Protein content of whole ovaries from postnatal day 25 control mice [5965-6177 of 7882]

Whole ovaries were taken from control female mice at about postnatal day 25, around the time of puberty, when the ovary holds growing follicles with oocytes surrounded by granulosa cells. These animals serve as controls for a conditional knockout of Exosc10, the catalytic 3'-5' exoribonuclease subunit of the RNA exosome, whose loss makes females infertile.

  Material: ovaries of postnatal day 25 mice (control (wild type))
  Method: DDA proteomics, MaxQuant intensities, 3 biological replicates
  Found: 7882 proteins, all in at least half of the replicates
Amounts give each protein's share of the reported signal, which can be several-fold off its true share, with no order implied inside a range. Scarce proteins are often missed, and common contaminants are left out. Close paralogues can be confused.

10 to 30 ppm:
ATP-binding cassette sub-family C member 4 (Abcc4); Activator of basal transcription 1 (Abt1); Acetyl-coenzyme A synthetase 2-like, mitochondrial (Acss1); tRNA-specific adenosine deaminase 1 (Adat1); Adenylate cyclase type 5 (Adcy5); Alpha-ketoglutarate-dependent dioxygenase alkB homolog 3 (Alkbh3); Anaphase-promoting complex subunit 11 (Anapc11); Phospholipid-transporting ATPase IF (Atp11b); Attractin (Atrn); Late secretory pathway protein AVL9 homolog (Avl9); Protein BANP (Banp); Brain acid soluble protein 1 (Basp1); Bromodomain adjacent to zinc finger domain protein 1A (Baz1a); B-cell receptor-associated protein 29 (Bcap29); Dehydrogenase/reductase SDR family member 6 (Bdh2); Bridging integrator 3 (Bin3); Baculoviral IAP repeat-containing protein 2 (Birc2); Seipin (Bscl2); Complement C1r-A subcomponent (C1ra); Complement component C9 (C9); Uncharacterized protein C1orf122 homolog (CA122_MOUSE); CDK2-associated and cullin domain-containing protein 1 (Cacul1); Soluble calcium-activated nucleotidase 1 (Cant1); Caspase-12 (Casp12).
Cytosolic arginine sensor for mTORC1 subunit 2 (Castor2); Chromobox protein homolog 2 (Cbx2); Coiled-coil domain-containing protein 102A (Ccdc102a); Coiled-coil domain-containing protein 85B (Ccdc85b); Cerebral cavernous malformations protein 2 homolog (Ccm2); Cyclin-dependent kinase 16 (Cdk16); Centromere protein H (Cenph); Centromere protein K (Cenpk); Centrosomal protein of 135 kDa (Cep135); Inactive glycosyltransferase 25 family member 3 (Cercam); Chromodomain-helicase-DNA-binding protein 1-like (Chd1l); Chromodomain-helicase-DNA-binding protein 2 (Chd2); Choline kinase alpha (Chka); Claudin domain-containing protein 1 (Cldnd1); Metal transporter CNNM2 (Cnnm2); Cytoplasmic tRNA 2-thiolation protein 1 (Ctu1); Steroid 17-alpha-hydroxylase/17,20 lyase (Cyp17a1); Uncharacterized protein C6orf47 homolog (D17h6s53e); Dapper homolog 3 (Dact3); Death domain-associated protein 6 (Daxx); DDB1- and CUL4-associated factor 11 (Dcaf11); ATP-dependent RNA helicase DDX24 (Ddx24); Probable ATP-dependent RNA helicase DDX49 (Ddx49); Short-chain dehydrogenase/reductase 3 (Dhrs3).
Putative pre-mRNA-splicing factor ATP-dependent RNA helicase DHX32 (Dhx32); DnaJ homolog subfamily B member 2 (Dnajb2); Dedicator of cytokinesis protein 6 (Dock6); Probable C-mannosyltransferase DPY19L4 (Dpy19l4); Cytoplasmic dynein 1 intermediate chain 1 (Dync1i1); Cytoplasmic dynein 2 light intermediate chain 1 (Dync2li1); Eukaryotic translation initiation factor 4E type 1B (Eif4e1b); Histone acetyltransferase p300 (Ep300); Protein FAM118B (Fam118b); F-BAR and double SH3 domains protein 2 (Fchsd2); Flt3-interacting zinc finger protein 1 (Fiz1); Forkhead box protein S1 (Foxs1); FRAS1-related extracellular matrix protein 2 (Frem2); Neutral alpha-glucosidase C (Ganc); Intron Large complex component GCFC2 (Gcfc2); Gem-associated protein 8 (Gemin8); Guided entry of tail-anchored proteins factor 1 (Get1); Glucocorticoid-induced transcript 1 protein (Glcci1); Guanine nucleotide-binding protein-like 3-like protein (Gnl3l); G protein pathway suppressor 2 (Gps2); Growth factor receptor-bound protein 10 (Grb10); General transcription factor IIH subunit 2 (Gtf2h2); Very-long-chain (3R)-3-hydroxyacyl-CoA dehydratase 2 (Hacd2); Hypermethylated in cancer 1 protein (Hic1).
Protein Hook homolog 1 (Hook1); Inhibitor of Bruton tyrosine kinase (Ibtk); Interferon-activable protein 211 (Ifi211); Antiviral innate immune response effector IFIT1 (Ifit1); Insulin-like growth factor 2 mRNA-binding protein 3 (Igf2bp3); IQ motif and SEC7 domain-containing protein 1 (Iqsec1); Interleukin-1 receptor-associated kinase 1 (Irak1); Inositol 1,4,5-trisphosphate-gated calcium channel ITPR2 (Itpr2); Lysine-specific histone demethylase 1B (Kdm1b); Lysine-specific demethylase 6A (Kdm6a); Kinesin-like protein KIF2C (Kif2c); Kelch domain-containing protein 2 (Klhdc2); Krev interaction trapped protein 1 (Krit1); Lipopolysaccharide-binding protein (Lbp); Phosphatidylcholine-sterol acyltransferase (Lcat); Octanoyl-[acyl-carrier-protein]:protein N-octanoyltransferase LIPT2, mitochondrial (Lipt2); Tyrosine-protein kinase Lyn (Lyn); LYR motif-containing protein 9 (Lyrm9); Dual specificity mitogen-activated protein kinase kinase 5 (Map2k5); Mitogen-activated protein kinase kinase kinase 7 (Map3k7); Malignant T-cell-amplified sequence 2 (Mcts2); Protein Mdm4 (Mdm4); Mediator of RNA polymerase II transcription subunit 12 (Med12); Mediator of RNA polymerase II transcription subunit 30 (Med30).
Myocyte-specific enhancer factor 2A (Mef2a); Menin (Men1); Alpha-1,6-mannosylglycoprotein 6-beta-N-acetylglucosaminyltransferase A (Mgat5); Matrix Gla protein (Mgp); E3 ubiquitin-protein ligase MIB1 (Mib1); Calcium uptake protein 1, mitochondrial (Micu1); Myeloid cell nuclear differentiation antigen-like protein (Mndal); rRNA methyltransferase 3, mitochondrial (Mrm3); Large ribosomal subunit protein uL16m (Mrpl16); Large ribosomal subunit protein bL20m (Mrpl20); Large ribosomal subunit protein mL54 (Mrpl54); Small ribosomal subunit protein mS33 (Mrps33); Translation initiation factor IF-3, mitochondrial (Mtif3); Protein MTSS 2 (Mtss2); Maturin (Mturn); Neuron navigator 1 (Nav1); Condensin-2 complex subunit G2 (Ncapg2); Serine/threonine-protein kinase Nek4 (Nek4); Serine/threonine-protein kinase Nek6 (Nek6); Nicotinamide/nicotinic acid mononucleotide adenylyltransferase 1 (Nmnat1); Nitric oxide-associated protein 1 (Noa1); NOP protein chaperone 1 (Nopchap1); Histone-lysine N-methyltransferase NSD3 (Nsd3); Protein FAN (Nsmaf).
5'-nucleotidase domain-containing protein 1 (Nt5dc1); 5'-nucleotidase (Nt5e); Nucleoporin NUP42 (Nup42); 2'-5'-oligoadenylate synthase-like protein 2 (Oasl2); Osteomodulin (Omd); Origin recognition complex subunit 4 (Orc4); Oxysterol-binding protein-related protein 3 (Osbpl3); Oxysterol-binding protein-related protein 6 (Osbpl6); P2X purinoceptor 4 (P2rx4); Putative monooxygenase p33MONOX (P33monox); Phosphofurin acidic cluster sorting protein 2 (Pacs2); PAXIP1-associated glutamate-rich protein 1A (Pagr1a); Palmdelphin (Palmd); PAN2-PAN3 deadenylation complex catalytic subunit Pan2 (Pan2); Papilin (Papln); Partitioning defective 3 homolog B (Pard3b); Peroxisome assembly protein 26 (Pex26); Polyhomeotic-like protein 1 (Phc1); Phosphatidylinositol 4-kinase beta (Pi4kb); Inactive phospholipase C-like protein 2 (Plcl2); Plexin-D1 (Plxnd1); Suppressor of SWI4 1 homolog (Ppan); Phosphopantothenoylcysteine decarboxylase (Ppcdc); Inositol hexakisphosphate and diphosphoinositol-pentakisphosphate kinase 2 (Ppip5k2).
Protein phosphatase 1E (Ppm1e); Phosphatidylinositol 3,4,5-trisphosphate 3-phosphatase and dual-specificity protein phosphatase PTEN (Pten); Receptor-type tyrosine-protein phosphatase eta (Ptprj); Receptor-type tyrosine-protein phosphatase kappa (Ptprk); Cell cycle checkpoint protein RAD1 (Rad1); RAF proto-oncogene serine/threonine-protein kinase (Raf1); Putative ribosome-binding factor A, mitochondrial (Rbfa); Roquin-1 (Rc3h1); Reticulophagy regulator 2 (Retreg2); Regucalcin (Rgn); Rhomboid domain-containing protein 2 (Rhbdd2); Ribonuclease P protein subunit p21 (Rpp21); Ribosomal protein S6 kinase alpha-4 (Rps6ka4); Ribosomal protein S6 kinase beta-2 (Rps6kb2); Ribonucleoside-diphosphate reductase subunit M2 B (Rrm2b); Arginine/serine-rich protein 1 (Rsrp1); RUN and FYVE domain-containing protein 2 (Rufy2); Histone deacetylase complex subunit SAP30L (Sap30l); Vesicle-trafficking protein SEC22a (Sec22a); Selenocysteine insertion sequence-binding protein 2 (Secisbp2); Sestrin-3 (Sesn3); SH3 and PX domain-containing protein 2A (Sh3pxd2a); Sialoadhesin (Siglec1); Solute carrier family 12 member 6 (Slc12a6).
Solute carrier family 23 member 2 (Slc23a2); Solute carrier family 25 member 36 (Slc25a36); Probable proton-coupled zinc antiporter SLC30A3 (Slc30a3); High affinity cationic amino acid transporter 1 (Slc7a1); Large neutral amino acids transporter small subunit 2 (Slc7a8); Nonsense-mediated mRNA decay factor SMG9 (Smg9); Alpha-synuclein (Snca); Sorting nexin-21 (Snx21); Sorting nexin-29 (Snx29); Sortilin-related receptor (Sorl1); Spindlin interactor and repressor of chromatin-binding protein (Spindoc); Receptor for retinol uptake STRA6 (Stra6); Steryl-sulfatase (Sts); Tyrosine-protein kinase SYK (Syk); Transcriptional adapter 1 (Tada1); TATA box-binding protein-like 1 (Tbpl1); TRPM8 channel-associated factor 2 (Tcaf2); T-cell leukemia/lymphoma protein 1A (Tcl1a); G/T mismatch-specific thymine DNA glycosylase (Tdg); Tudor domain-containing protein 5 (Tdrd5); Transcriptional enhancer factor TEF-5 (Tead3); Peroxynitrite isomerase THAP4 (Thap4); Thrombospondin type-1 domain-containing protein 4 (Thsd4); Serine/threonine-protein kinase tousled-like 2 (Tlk2).
Transmembrane protein 106B (Tmem106b); Transmembrane protein 41A (Tmem41a); Transmembrane protein 59 (Tmem59); Transmembrane protein 87B (Tmem87b); Torsin-4A (Tor4a); Tuberin (Tsc2); Transcription termination factor 1 (Ttf1); Terminal uridylyltransferase 7 (Tut7); Gamma-taxilin (Txlng); Ubiquitin-conjugating enzyme E2 J2 (Ube2j2); Ubiquinol-cytochrome c reductase complex assembly factor 6 (Uqcc6); Ubiquitin carboxyl-terminal hydrolase 34 (Usp34); Ubiquitin carboxyl-terminal hydrolase 36 (Usp36); Protein UXT (Uxt); GATOR2 complex protein WDR24 (Wdr24); WD repeat-containing protein 41 (Wdr41); Winged helix repair factor 1 (Whr1); DNA repair protein XRCC4 (Xrcc4); Protein YIF1A (Yif1a); Zinc finger MIZ domain-containing protein 2 (Zmiz2); Zinc finger protein 511 (Znf511).